**NCER1 (Neutral ceramidase 1), Arabidopsis thaliana**

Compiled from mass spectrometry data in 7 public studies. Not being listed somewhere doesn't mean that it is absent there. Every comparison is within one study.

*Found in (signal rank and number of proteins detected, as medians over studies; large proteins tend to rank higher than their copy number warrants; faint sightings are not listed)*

* seed — rank 1200 of 7800 (1 study)
* dry seed — rank 1800 of 2800 (1 study)
* root — rank 3900 of 7300 (2 studies, 3900 to 4000)

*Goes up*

* seeds of Arabidopsis thaliana accession Cvi-0 vs seeds of Arabidopsis thaliana accession Col-0; Cvi-0 vs Col-0, imbibed seeds, polysomal fraction: 2.1× (n=3)

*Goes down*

* seeds of Arabidopsis thaliana accession Col-0; imbibed (48 h) vs freshly harvested seeds, polysomal fraction: 3.7× (n=3)
* Arabidopsis thaliana plants; carbon starvation vs control with carbon, in atg7 knockout: 1.8× (n=4)

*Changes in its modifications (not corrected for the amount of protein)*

* K253 ubiquitination (K-ε-GG) (F4HQM3): 10-day-old Arabidopsis thaliana seedlings; dexamethasone (10 µM, 6 h, VND7 induction) vs mock, in VND7-VP16-GR line: quantified only in VND7 DEX (n=4)